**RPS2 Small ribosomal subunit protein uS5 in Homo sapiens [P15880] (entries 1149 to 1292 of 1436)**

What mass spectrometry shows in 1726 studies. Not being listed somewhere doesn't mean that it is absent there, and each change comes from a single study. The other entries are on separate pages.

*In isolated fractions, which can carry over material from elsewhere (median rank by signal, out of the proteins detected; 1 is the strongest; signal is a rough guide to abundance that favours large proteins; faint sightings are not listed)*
- fibroblasts, cytosol: no. 670 of 6100 (1 study)
- IMR-90 cells, lysosomes: no. 310 of 1300 (1 study)
- brain microvessels, microvessels: no. 350 of 1600 (1 study)
- liver, RIPA-soluble fraction: no. 410 of 2200 (1 study)
- SHEP21N cells, membranes: no. 500 of 3200 (1 study)
- Huh7 cells, nucleus: no. 570 of 4200 (1 study)
- gastric mucus, mucus: no. 280 of 970 (1 study)
- HAP1 cells, nucleus: no. 440 of 2400 (1 study)
- K562 cells, mitochondria insoluble fraction: no. 460 of 2700 (1 study)
- MCF10A cells, extracellular vesicles: no. 350 of 1500 (2 studies, 290 to 420)
- glomerulus, extracellular matrix-enriched fraction: no. 290 of 1100 (1 study)
- circulating angiogenic cells, culture medium: no. 300 of 1100 (1 study)
- iPSC-derived cortical neurons, insoluble fraction: no. 520 of 3200 (1 study)
- MHCCLM3 cells, extracellular vesicles: no. 350 of 1500 (1 study)
- HCC4018 cells, culture medium: no. 350 of 1500 (1 study)
- SK-N-AS cells, plasma membrane: no. 620 of 4400 (1 study)
- MDA-MB-231 cells, culture medium: no. 500 of 2800 (2 studies, 360 to 640)
- fibroblasts, cytosol (Homo sapiens with Murine respirovirus): no. 720 of 5900 (1 study)
- spinal cord, synaptoneurosomes: no. 700 of 5500 (1 study)
- ascites, extracellular vesicles: no. 460 of 2400 (2 studies, 390 to 530)
- HD-MB03 cells, nucleus: no. 450 of 2200 (1 study)
- HF-TERT fibroblasts, cell surface (Homo sapiens with human cytomegalovirus): no. 400 of 1700 (1 study)
- HBEC34-KT cells, culture medium: no. 360 of 1400 (1 study)
- REH cells, nucleus: no. 360 of 1400 (1 study)
- hippocampus, RIPA buffer extract: no. 640 of 4200 (1 study)
- K562 cells, mitochondria soluble fraction: no. 460 of 2200 (1 study)
- A549 cells, late endosomes (Homo sapiens with Influenza A virus): no. 850 of 7200 (1 study)
- fetal cortex cerebroids, cellular CHAPS-soluble fraction: no. 530 of 2700 (1 study)
- lung adenocarcinoma cell lines, membranes: no. 480 of 2200 (1 study)
- Caco-2 cells, extracellular vesicles: no. 430 of 1700 (1 study)
- HEK293T cells, mitochondria: no. 570 of 2800 (2 studies, 460 to 670)
- colorectal cancer organoids, culture medium: no. 650 of 3700 (1 study)
- nasal epithelial cells, mucus: no. 680 of 4000 (1 study)
- HEK293T cells, culture medium: no. 430 of 1600 (1 study)
- K562 cells, lysosomes: no. 670 of 3700 (1 study)
- K562 cells, lysosomal insoluble fraction: no. 660 of 3600 (1 study)
- BEAS-2B cells, nucleus: no. 660 of 3600 (1 study)
- iPSC-derived motor neurons, synaptosomes: no. 660 of 3300 (1 study)
- lung, soluble fraction: no. 560 of 2300 (1 study)
- Ewing sarcoma xenograft tumors, plasma membrane (Homo sapiens with Mus musculus): no. 500 of 1800 (1 study)
- MIA PaCa-2 cells, culture medium: no. 600 of 2600 (2 studies, 500 to 700)
- adipocytes, mitochondria: no. 530 of 2000 (1 study)
- iPSC-derived astrocytes, culture medium: no. 660 of 3100 (1 study)
- SH-SY5Y cells, mitochondria: no. 670 of 3000 (1 study)
- amniotic fluid, extracellular vesicles: no. 790 of 4100 (2 studies, 640 to 930)
- PANC-1 cells, culture medium: no. 660 of 2800 (1 study)
- appendix, lysosome-enriched fraction: no. 570 of 2100 (1 study)
- ASC52telo cells, extracellular vesicles: no. 760 of 3700 (1 study)
- DOK cells, migrasomes: no. 590 of 2300 (1 study)
- IMR-90 cells, soluble fraction: no. 1000 of 7100 (1 study)
- cerebral cortex, synaptoneurosomes: no. 910 of 5400 (1 study)
- pancreatic ductal adenocarcinoma cells, secretome: no. 720 of 3100 (1 study)
- PC-3 cells, membranes: no. 880 of 4600 (1 study)
- P493-6 cells, membranes: no. 690 of 2700 (1 study)
- plasma cells, cell surface: no. 790 of 3500 (1 study)
- ARPE-19 cells, late endosomes: no. 650 of 2400 (1 study)
- glioblastoma cells, culture medium: no. 670 of 2400 (1 study)
- pancreatic cancer cell lines, nucleus: no. 740 of 2800 (1 study)
- MDA-MB-468 cells, culture medium: no. 690 of 2400 (1 study)
- ARPE-19 cells, early endosomes: no. 720 of 2600 (1 study)
- retinal pigment epithelium, mitochondria-enriched fraction: no. 950 of 4100 (1 study)
- neuroblastoma xenograft, plasma membrane: no. 1000 of 4300 (1 study)
- angular gyrus, sarkosyl-insoluble fraction: no. 1400 of 7500 (1 study)
- retina, lysis buffer extract: no. 1100 of 4400 (1 study)
- retina, RIPA buffer extract: no. 1200 of 4600 (1 study)
- brain white matter, myelin: no. 1200 of 4600 (1 study)
- SW480 cells, culture medium: no. 1400 of 5100 (1 study)

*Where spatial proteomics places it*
- ribosome: Flp-In 293 cells, U2OS cells, SGBS adipocytes, THP-1 cells, iNeurons, CFBE41o- cells

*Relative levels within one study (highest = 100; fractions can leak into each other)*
- thyroid cancer cells 100, pleura cancer cell lines 77, kidney cancer cell lines 69, soft tissue cancer cell lines 69, down to endometrium cancer cell lines 38
- EBV B lymphoblastoid cells cell surface 100, REH cells cell surface 85, KOPN-8 cells cell surface 76, TOM-1 cells cell surface 66, down to SUP-B15 cells cell surface 38
- SD-1 cells 100, HL-60 cells 73, HEL92.1.7 cells 73, EOL-1 cells 72, down to OCI-AML3 cells 47
- SU.86.86 cells 100, KYSE-270 cells 82, TT cells 63, COR-L24 cells 50
- SK-BR-3 cells membranes 100, PNT2 cells membranes 85, Caco-2 cells membranes 25
- fractions of trophectoderm stem cells: nanovesicles 100, whole 44, extracellular vesicles 38
- HPAC cells 100, Panc 10.05 cells 77, MIA PaCa-2 cells 69, SW1990 cells 61, down to PANC-1 cells 46
- pancreatic stellate cells 100, PANC-1 and stellate cell co-culture 53, PANC-1 cells 48
- pancreatic stellate cells 100, PANC-1 cells 49, PANC-1 and stellate cell co-culture 43
- bone marrow reticulocytes 100, reticulocytes 5
- fractions of neural stem cells: cytosol 100, whole 95, nucleus 38
- fractions of DiFi cells: non-vesicular fraction 100, heavy extracellular vesicles 6
- fractions of HEK293T cells: microsomes 100, REEP5-positive ER membrane vesicles 48, whole 40
- fractions of HEK293T cells: microsomes 100, whole 19, SEC61b-positive ER membrane vesicles 17

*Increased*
- PeS-9 (4 µM, 48 h) vs DMSO vehicle — human 22Rv1 prostate cancer cells — 1.6x (n=3)
- riboflavin-deficient vs 1 µM riboflavin medium, 144 h — human A375 melanoma cells — 1.7x (n=5)
- EBV infection (2 days) vs uninfected — primary B cells isolated from human peripheral blood and cultured — 1.3x (n=3)
- EBV infection (4 days) vs uninfected — primary B cells isolated from human peripheral blood and cultured — 1.5x (n=3)
- EBV infection (7 days) vs uninfected — primary B cells isolated from human peripheral blood and cultured — 1.4x (n=3)
- 7 days storage vs immediate processing, citrate tube — large extracellular vesicles isolated from blood plasma of healthy adults — 62x (n=3)
- bone marrow (immature) reticulocytes vs circulating reticulocytes — human bone marrow reticulocytes vs human circulating reticulocytes isolated from peripheral blood — 14x (n=4)
- triple-negative breast tumor vs matched adjacent non-tumor tissue — surgically resected breast tissue from patients with triple-negative breast cancer — 1.7x (n=9)
- RS-35d (20 µM, 24 h) vs DMSO vehicle — human BxPC-3 pancreatic ductal adenocarcinoma cells — 1.9x (n=3)
- SARS-CoV-2 infection (24 h) vs mock — human Calu-3 cells — 1.3x (n=3)
- 48 h after BCR stimulation vs before stimulation — primary chronic lymphocytic leukemia B cells from peripheral blood of patients, cultured ex vivo — 2.3x (n=6)
- 96 h after BCR stimulation vs before stimulation — primary chronic lymphocytic leukemia B cells from peripheral blood of patients, cultured ex vivo — 3.3x (n=6)
- colon tumour vs non-tumour mucosa — extracellular vesicles isolated from the interstitium of human colon tissue — 2.8x (n=10)
- colorectal adenocarcinoma vs matched benign colonic mucosa — colorectal adenocarcinoma tissue of colorectal cancer patients vs colonic mucosa of colorectal cancer patients — 1.8x (n=15)
- influenza A virus infection vs mock — human cultured cells — 1.5x (n=3)
- formalin fixation vs fresh-frozen, 120 min heat incubation — human HEK293 cells — 1.8x (n=4)
- MG132 vs DMSO in cysteine-free medium — human HEK293T cells — 1.6x (n=4)
- HNF4A DNA-binding domain deletion vs wild type, at day 16 — immature hepatocytes (day 16 of differentiation) derived from human embryonic stem cells — 1.5x (n=4)
- JC polyomavirus infection (day 14) vs mock infection — small extracellular vesicles from the supernatant of human iPSC-derived astrocytes — 1.8x (n=4)
- JC polyomavirus infection (day 21) vs mock infection — small extracellular vesicles from the supernatant of human iPSC-derived astrocytes — 2.4x (n=4)
- JC polyomavirus infection (day 28) vs mock infection — small extracellular vesicles from the supernatant of human iPSC-derived astrocytes — 2.1x (n=4)
- hepatocellular carcinoma vs intrahepatic cholangiocarcinoma on normal liver — fresh-frozen tumour tissue from patients with liver or bile duct cancers — 1.8x (n=6)
- severe alcohol-related hepatitis vs healthy liver — RIPA-insoluble protein fraction of human liver tissue — 2.1x (n=11)
- formalin-fixed paraffin-embedded vs fresh frozen preservation — WHO grade I meningioma tumour tissue from patients — 2.7x (n=8)
- day 59 duct-like organoids vs day 13 pancreatic progenitors — pancreatic cells differentiated in vitro from human embryonic stem cell line HUES8 — 1.4x (n=3)
- cisplatin-induced drug-resistant cells vs parental — single human PC3 prostate cancer cells — 3.1x (n=72)
- hypoxia (1% O2, 24 h) vs normoxia (20% O2, 24 h) — primary proximal tubular epithelial cells cultured from human kidney — 1.3x (n=3)
- 48 h after enzymatic dissociation vs undissociated monolayer — human induced pluripotent stem cell-derived retinal pigment epithelium monolayers — 1.4x (n=3)
- formic acid vs water resuspension of the pellet — proteinase K-resistant amyloid-enriched pellet from human RT4 bladder cancer cells — 2.2x (n=3)
- primary ciliary dyskinesia vs cystic fibrosis before therapy — sputum of adults and adolescents — 2x (n=29)

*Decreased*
- dBET6-resistant vs parental — human A1847 ovarian cancer cells — 1.7x (n=4)
- term vs second trimester gestation — extracellular vesicles isolated from human amniotic fluid — 2.1x (n=6)
- HIV-1 and SARS-CoV-2 co-infection vs mock — primary human brain astrocytes cultured from healthy cortical tissue — 1.6x (n=3)
- prototypic OROV BeAn infection vs mock — brain organoids derived from human induced pluripotent stem cells — 1.9x (n=3)
- TWS119 (7 µmol/L) vs DMSO — chronically stimulated human primary CD8+ T cells expanded in culture — 3.3x (n=3)
- day 43 vs day 0 of differentiation — human cerebral organoids derived from stem cells — 1.4x (n=4)
- day 70 vs day 0 of differentiation — human cerebral organoids derived from stem cells — 1.4x (n=4)
- day 120 vs day 0 of differentiation — human cerebral organoids derived from stem cells — 1.4x (n=4)
- cortical organoids (IDMA medium) vs undifferentiated iPSCs — 10-week cortical organoids differentiated from human induced pluripotent stem cells vs human induced pluripotent stem cells (UCLiOO017-A-1 line) — 2.5x (n=3)
- cortical organoids (BrainPhys medium) vs undifferentiated iPSCs — 10-week cortical organoids differentiated from human induced pluripotent stem cells vs human induced pluripotent stem cells (UCLiOO017-A-1 line) — 3x (n=3)
- FBL knockdown vs scrambled control, 96 h — cultured human cells — 1.4x (n=3)
- STM METTL3 inhibitor vs DMSO — cultured human cells — 1.4x (n=4)
- 30 days of differentiation vs undifferentiated stem cells — human neocortex-derived neuroepithelial stem cell cultures — 1.7x (n=3)
- 60 days of differentiation vs undifferentiated stem cells — human neocortex-derived neuroepithelial stem cell cultures — 1.6x (n=3)
- 90 days of differentiation vs undifferentiated stem cells — human neocortex-derived neuroepithelial stem cell cultures — 1.8x (n=3)
- 120 days of differentiation vs undifferentiated stem cells — human neocortex-derived neuroepithelial stem cell cultures — 1.5x (n=2)
- embryoid body differentiation vs undifferentiated stem cells — embryoid bodies differentiated from human H9 embryonic stem cells vs human H9 embryonic stem cells — 1.3x (n=3)
- neoplastic parenchyma vs histologically healthy acinar parenchyma — microdissected parenchymal regions of pancreas from pancreatic ductal adenocarcinoma patients — 2.1x (n=9)
- CSC-enriched spheroids in serum-free 3D culture vs adherent parental cells in serum-containing medium — human HCT116 colorectal cancer cells — 2.1x (n=3)
- heat shock vs control — crude chromatin fraction of human HEK293 cells — 2.1x (n=3)
- MRPS31 knockout vs wild type — human HEK293 cells — 1.8x (n=4)
- day 12 of hepatogenic differentiation vs day 0 undifferentiated — human induced pluripotent stem cells undergoing hepatogenic differentiation — 2.2x (n=4)
- day 12 of HC3X differentiation vs day 0 undifferentiated — human induced pluripotent stem cells undergoing hepatogenic differentiation — 3.2x (n=4)
- day 20 of HC3X differentiation vs day 0 undifferentiated — human induced pluripotent stem cells undergoing hepatogenic differentiation — 2.8x (n=4)
- Torin2 (24 h) vs DMSO — human HMC3 microglial cells — 1.6x (n=3)
- poliovirus (3 h) vs mock — polysomes isolated from human Huh7 cells — 2x (n=3)
- poliovirus (4 h) vs mock — polysomes isolated from human Huh7 cells — 1.8x (n=3)
- day 7 vs day 0 of differentiation — human imBMEP-A immortalized bone marrow erythroid progenitor cells — 2.5x (n=8)
- induced hepatocytes vs iPSCs, both control — induced hepatocytes differentiated from human iPSCs in culture vs human induced pluripotent stem cells — 1.8x (n=5)
- Ngn2-induced neurons (18 days) vs hiPSCs — human hiPSC-derived Ngn2-induced neurons vs human hiPSCs — 2.3x (n=2)
- differentiation time point 10 vs time point 1 — human iPSC-derived NGN2-induced glutamatergic neurons — 2.1x (n=2)
- day 2 vs day 0 of neuronal differentiation — H9 human embryonic stem cells differentiating into induced neurons by NGN2 induction — 1.3x (n=2)